Sus scrofa PKP1 Plakophilin 1

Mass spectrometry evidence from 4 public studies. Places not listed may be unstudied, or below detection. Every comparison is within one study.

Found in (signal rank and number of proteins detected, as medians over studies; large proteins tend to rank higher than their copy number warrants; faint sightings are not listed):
• vocal fold  no. 1100 of 1600 (1 study)
• anterior pituitary cells  no. 2300 of 6400 (1 study)
• granulosa cells  no. 1700 of 3100 (1 study)
• pancreatic ductal organoids  no. 3300 of 8300 (1 study)